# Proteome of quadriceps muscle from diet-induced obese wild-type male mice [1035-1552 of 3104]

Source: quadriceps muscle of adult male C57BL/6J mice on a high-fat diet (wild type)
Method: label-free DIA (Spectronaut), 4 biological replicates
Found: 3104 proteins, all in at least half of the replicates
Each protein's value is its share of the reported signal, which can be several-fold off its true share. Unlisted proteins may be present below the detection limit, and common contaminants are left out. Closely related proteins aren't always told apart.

Saraf: 29 ppm; Pygl: 29 ppm; Rcn2: 29 ppm; Ahnak: 29 ppm; Cpa3: 29 ppm; Ndufs8: 29 ppm; Acsl6: 29 ppm; Vbp1: 29 ppm; Cul2: 29 ppm; Ppp6r3: 29 ppm; Mgll: 29 ppm; Rraga: 29 ppm; Ncl: 29 ppm; Ckb: 29 ppm; Snrpg: 29 ppm; Zbtb16: 29 ppm; Ubac1: 29 ppm; Hmgn2: 29 ppm.
Slirp: 29 ppm; Rad23a: 28 ppm; Rps18: 28 ppm; Psme1: 28 ppm; Rps27l: 28 ppm; Hsdl2: 28 ppm; Acp1: 28 ppm; Plaat3: 28 ppm; Denr: 28 ppm; Manf: 28 ppm; Pnck: 28 ppm; Nit1: 28 ppm; Rpl23a: 28 ppm; Psmb3: 28 ppm; Rac3: 28 ppm; Bcap29: 28 ppm; Thrap3: 28 ppm; Nfs1: 28 ppm.
Ctps2: 28 ppm; Pdk1: 28 ppm; Lrpap1: 28 ppm; Rps25: 28 ppm; Hsp90aa1: 28 ppm; Mtfp1: 28 ppm; Gm49804: 28 ppm; Rap1gds1: 28 ppm; Hrc: 28 ppm; Ccdc134: 28 ppm; Macroh2a1: 28 ppm; Scn1b: 28 ppm; Cep131: 28 ppm; Prkaa2: 27 ppm; Kng1: 27 ppm; Bpgm: 27 ppm; Tapt1: 27 ppm; Tmem167a: 27 ppm.
Mrps35: 27 ppm; Myl9: 27 ppm; Ywhab: 27 ppm; Paip1: 27 ppm; Hsd17b11: 27 ppm; Lonp1: 27 ppm; Farsb: 27 ppm; Cluh: 27 ppm; Hnrnpr: 27 ppm; Tnnc2: 27 ppm; Qars1: 27 ppm; Phb1: 27 ppm; Myl4: 27 ppm; Mup1: 27 ppm; Pcyox1: 27 ppm; Clcn1: 27 ppm; Myl12b: 27 ppm; Nploc4: 27 ppm.
Dpp3: 27 ppm; MGI:1918234: 27 ppm; Cpt1b: 27 ppm; Gnb2: 26 ppm; Aamdc: 26 ppm; Rab21: 26 ppm; Tbrg4: 26 ppm; Arpc1b: 26 ppm; Hmgb2: 26 ppm; Mvp: 26 ppm; Gphn: 26 ppm; Cyb5b: 26 ppm; Ppid: 26 ppm; Vars1: 26 ppm; Psmd7: 26 ppm; Emc2: 26 ppm; Arfgap2: 26 ppm; Myo18a: 26 ppm.
Fabp5: 26 ppm; Myom3: 26 ppm; Ensa: 26 ppm; Ndufaf2: 26 ppm; Kyat1: 26 ppm; Sec31a: 26 ppm; Tmed9: 26 ppm; Mtatp8: 26 ppm; Dhdh: 26 ppm; Psma1: 26 ppm; Gpc1: 26 ppm; Nudcd2: 26 ppm; Nefh: 26 ppm; Spag9: 26 ppm; Blmh: 26 ppm; Mrps27: 26 ppm; Ndufb8: 26 ppm; Mat2b: 25 ppm.
Cox17: 25 ppm; Serpina3n: 25 ppm; Myo1c: 25 ppm; Ppa1: 25 ppm; Gbe1: 25 ppm; Akr7a2: 25 ppm; Rnf123: 25 ppm; Pla2g7: 25 ppm; Me1: 25 ppm; Gm21936: 25 ppm; Fam98b: 25 ppm; Exoc5: 25 ppm; Hnrnpu: 25 ppm; Pdxk: 25 ppm; Czib: 25 ppm; Vps35: 25 ppm; Pir: 25 ppm; Snrpd3: 25 ppm.
Actr1a: 25 ppm; Mob2: 25 ppm; Cul3: 25 ppm; Fbp2: 25 ppm; Ago2: 25 ppm; Otc: 25 ppm; Cavin4: 25 ppm; Ecpas: 25 ppm; Sephs1: 25 ppm; Cand2: 24 ppm; Mpst: 24 ppm; Akr1b10: 24 ppm; Mrpl9: 24 ppm; Grhpr: 24 ppm; Tmbim6: 24 ppm; Cyp2e1: 24 ppm; Rpl7: 24 ppm; Rbm39: 24 ppm.
Nmnat3: 24 ppm; Gdi1: 24 ppm; Rps13: 24 ppm; Eif3d: 24 ppm; Kras: 24 ppm; Fbxo40: 24 ppm; Aldh7a1: 24 ppm; Thtpa: 24 ppm; Hint2: 24 ppm; Pmm2: 24 ppm; Matr3: 24 ppm; Derl1: 24 ppm; Strap: 24 ppm; Atp6v1g1: 24 ppm; Mycbp: 24 ppm; Acadsb: 24 ppm; Mtx2: 24 ppm; Fam98a: 24 ppm.
Fahd1: 24 ppm; Rad23b: 24 ppm; Tsn: 24 ppm; Abcb7: 23 ppm; Aco1: 23 ppm; Acy1: 23 ppm; Mrpl11: 23 ppm; Ppp1r12b: 23 ppm; Nid2: 23 ppm; Pgp: 23 ppm; Ostf1: 23 ppm; As3mt: 23 ppm; Fn1: 23 ppm; Reep5: 23 ppm; Ube2k: 23 ppm; Msn: 23 ppm; Myh14: 23 ppm; Cfd: 23 ppm.
Ddt: 23 ppm; Ahsg: 23 ppm; Hnrnpul2: 23 ppm; Smyd5: 23 ppm; Aldh1l1: 23 ppm; Arpc2: 23 ppm; Hsd17b8: 23 ppm; Cp: 23 ppm; Apmap: 23 ppm; Rpl8: 23 ppm; Myl2: 23 ppm; Nmt2: 23 ppm; Cobl: 23 ppm; Metap2: 23 ppm; Glrx5: 23 ppm; Smtnl2: 23 ppm; Ilk: 23 ppm; Hpd: 23 ppm.
Tln1: 23 ppm; Sdhaf2: 23 ppm; Ucp3: 22 ppm; Npepl1: 22 ppm; Dync1li1: 22 ppm; Creld1: 22 ppm; Mcat: 22 ppm; Elavl1: 22 ppm; Nars1: 22 ppm; Prxl2a: 22 ppm; Fxr1: 22 ppm; Ank3: 22 ppm; Ppic: 22 ppm; Ide: 22 ppm; Jpt1: 22 ppm; Selenoi: 22 ppm; Tmsb4x: 22 ppm; Mrpl24: 22 ppm.
Gstz1: 22 ppm; Hook3: 22 ppm; Ddx39b: 22 ppm; Psmb7: 22 ppm; Coq3: 22 ppm; Fermt2: 22 ppm; Ppp1r12c: 22 ppm; Tbcb: 22 ppm; Itga7: 22 ppm; Nras: 22 ppm; Mmgt1: 22 ppm; Sptan1: 22 ppm; Nhlrc2: 22 ppm; Cyb5r3: 22 ppm; Pank4: 22 ppm; Plcd4: 22 ppm; Lnpk: 22 ppm; Mapk14: 22 ppm.
Ddost: 22 ppm; Sbds: 22 ppm; Rheb: 22 ppm; Igha: 22 ppm; Smyd2: 22 ppm; Mybpc1: 22 ppm; Tpd52l2: 22 ppm; Diaph1: 22 ppm; Dis3l2: 22 ppm; Rars1: 22 ppm; Set: 22 ppm; Pfdn2: 22 ppm; Gga1: 22 ppm; Ddrgk1: 22 ppm; Sf3b5: 22 ppm; Slc44a2: 21 ppm; Tmsb10: 21 ppm; Ak3: 21 ppm.
Naca: 21 ppm; Slc27a1: 21 ppm; Hsd17b10: 21 ppm; Tppp3: 21 ppm; Bcas2: 21 ppm; Lpcat3: 21 ppm; Fsd2: 21 ppm; Cdc42ep1: 21 ppm; Ppp3cb: 21 ppm; Btf3l4: 21 ppm; Sptbn2: 21 ppm; Arpc1a: 21 ppm; Ighm: 21 ppm; Ank2: 21 ppm; Slc25a35: 21 ppm; Sgca: 21 ppm; Hnrnpa1: 21 ppm; Zc3h15: 21 ppm.
Rps21: 21 ppm; Pacsin2: 21 ppm; Cdc42bpb: 21 ppm; Iars1: 21 ppm; Ppp2r5b: 21 ppm; Etfrf1: 21 ppm; Plcl2: 21 ppm; Ptrhd1: 21 ppm; Erp29: 21 ppm; Pals2: 21 ppm; Paics: 21 ppm; Purb: 21 ppm; Tsnax: 21 ppm; Psmd2: 21 ppm; Ddx5: 21 ppm; Bckdk: 21 ppm; Ykt6: 21 ppm; Cul4a: 21 ppm.
Aldh8a1: 20 ppm; Rsu1: 20 ppm; Wars1: 20 ppm; H2ax: 20 ppm; Hyou1: 20 ppm; Rps27: 20 ppm; Prorsd1: 20 ppm; Ccar1: 20 ppm; Clptm1: 20 ppm; Mtarc2: 20 ppm; Hars1: 20 ppm; Mrpl57: 20 ppm; Larp1: 20 ppm; Get3: 20 ppm; Septin11: 20 ppm; Fasn: 20 ppm; Cct7: 20 ppm; ENSMUSG00000116563: 20 ppm.
1700025G04Rik: 20 ppm; Ppme1: 20 ppm; Ruvbl1: 20 ppm; Rpl4: 20 ppm; Ccdc124: 20 ppm; Esyt1: 20 ppm; Mars1: 20 ppm; Gmpr: 20 ppm; Pmpca: 20 ppm; Drg1: 20 ppm; Slc25a42: 20 ppm; Trim55: 20 ppm; Parvb: 20 ppm; Chmp7: 20 ppm; Arpc5l: 20 ppm; Lcmt1: 20 ppm; Pdlim1: 20 ppm; Vwa5a: 20 ppm.
Cert1: 19 ppm; Rps10: 19 ppm; Trip11: 19 ppm; Itgb1: 19 ppm; Pam16: 19 ppm; H1-0: 19 ppm; Hmgcs2: 19 ppm; Anp32a: 19 ppm; Gde1: 19 ppm; Gpihbp1: 19 ppm; Ybx1: 19 ppm; Cd99l2: 19 ppm; Mtpn: 19 ppm; Gns: 19 ppm; Phka2: 19 ppm; Shank3: 19 ppm; Gbf1: 19 ppm; MGI:1915066: 19 ppm.
Epdr1: 19 ppm; Hnrnpk: 19 ppm; Serpina1b: 19 ppm; Clpb: 19 ppm; Gnai2: 19 ppm; Selenbp1: 19 ppm; Nt5dc3: 19 ppm; Cstb: 19 ppm; Cap1: 19 ppm; Ddx6: 19 ppm; Pgd: 19 ppm; Pccb: 19 ppm; Cdv3: 19 ppm; Sqor: 19 ppm; Ago1: 19 ppm; Psmc6: 19 ppm; Mknk1: 19 ppm; Uox: 19 ppm.
Snupn: 19 ppm; Napa: 18 ppm; Psmc5: 18 ppm; Rbbp7: 18 ppm; Slc41a3: 18 ppm; Pin4: 18 ppm; Rpl19: 18 ppm; Gars1: 18 ppm; Vps26b: 18 ppm; Psma3: 18 ppm; Coq5: 18 ppm; Stxbp5l: 18 ppm; Ppp2cb: 18 ppm; Tmed10: 18 ppm; Csrp1: 18 ppm; Amd2/Amd1: 18 ppm; Tbcel: 18 ppm; Tmod1: 18 ppm.
Txndc12: 18 ppm; Ncln: 18 ppm; Bag6: 18 ppm; Eif3j1/Eif3j2: 18 ppm; Cyfip1: 18 ppm; Nol3: 18 ppm; Bola1: 18 ppm; Clu: 18 ppm; Carhsp1: 18 ppm; Hrg: 18 ppm; Ndufaf4: 18 ppm; Use1: 18 ppm; Grb2: 18 ppm; Lmo7: 18 ppm; Clybl: 18 ppm; Aqp1: 18 ppm; Micos13: 18 ppm; Psme4: 18 ppm.
Eef1e1: 18 ppm; Apool: 18 ppm; Pnpla8: 18 ppm; Syncrip: 18 ppm; Fgg: 18 ppm; Anxa1: 18 ppm; Tbl2: 18 ppm; Dusp23: 18 ppm; Flad1: 18 ppm; Bpnt2: 18 ppm; G3bp2: 18 ppm; Memo1: 18 ppm; Nans: 18 ppm; Xpo7: 18 ppm; Rock2: 18 ppm; Stat3: 18 ppm; Clec3b: 17 ppm; Szt2: 17 ppm.
Sptb: 17 ppm; Pcyt2: 17 ppm; Cast: 17 ppm; Copa: 17 ppm; C3: 17 ppm; Shmt1: 17 ppm; Acsf3: 17 ppm; Spcs2: 17 ppm; Steap4: 17 ppm; Cisd3: 17 ppm; Ppih: 17 ppm; Cdc34: 17 ppm; Lnpep: 17 ppm; Rtn4ip1: 17 ppm; Cox6a1: 17 ppm; Preb: 17 ppm; Cnn3: 17 ppm; Slc12a2: 17 ppm.
Mix23: 17 ppm; Atad3a: 17 ppm; G3bp1: 17 ppm; Ppp5c: 17 ppm; S100b: 17 ppm; Mapk12: 17 ppm; Lemd2: 17 ppm; Nsfl1c: 17 ppm; Hif1an: 17 ppm; Sdf2: 17 ppm; Stxbp3: 17 ppm; Sgcd: 17 ppm; Mlf1: 17 ppm; Kyat3: 17 ppm; Gnmt: 17 ppm; Alkbh3: 17 ppm; Synpo: 17 ppm; Art1: 17 ppm.
Sar1b: 17 ppm; Plekhg3: 17 ppm; Kars1: 17 ppm; Dysf: 17 ppm; Pgls: 17 ppm; Arhgap10: 17 ppm; Rps2: 17 ppm; Sntb2: 17 ppm; Sumo2: 17 ppm; Cd200: 17 ppm; Ergic1: 17 ppm; Rpl36a: 17 ppm; Pfkfb1: 17 ppm; Ergic3: 17 ppm; Afg3l2: 17 ppm; Tex264: 17 ppm; Tcp1: 17 ppm; Crmp1: 16 ppm.
Adipoq: 16 ppm; Ociad1: 16 ppm; Dnase1l1: 16 ppm; Cpped1: 16 ppm; Abcf2: 16 ppm; Rgn: 16 ppm; Pnpo: 16 ppm; Pdcl3: 16 ppm; Ubr1: 16 ppm; Map3k20: 16 ppm; Nos1: 16 ppm; Dpysl3: 16 ppm; Coro1a: 16 ppm; Septin7: 16 ppm; Flnb: 16 ppm; Actr10: 16 ppm; Dnajb11: 16 ppm; Mipep: 16 ppm.
Abra: 16 ppm; Naa15: 16 ppm; Pex19: 16 ppm; Bag2: 16 ppm; Itih1: 16 ppm; Syap1: 16 ppm; mt-Nd2: 16 ppm; Pcnp: 16 ppm; Sh3glb1: 16 ppm; Mrps18b: 16 ppm; Orm1: 16 ppm; Gstm6: 16 ppm; Atp5mk: 16 ppm; Mecp2: 16 ppm; Bhmt: 16 ppm; Ppm1a: 16 ppm; Gpt2: 16 ppm; Tmed4: 16 ppm.
Lman2: 16 ppm; QNG1: 16 ppm; Ptgr2: 16 ppm; Rfk: 16 ppm; Serpinc1: 16 ppm; Atad1: 16 ppm; Sf3b3: 16 ppm; Sun2: 16 ppm; Osbp: 16 ppm; Apoc1: 16 ppm; Gda: 16 ppm; Esd: 16 ppm; Mapre3: 16 ppm; Eif3m: 16 ppm.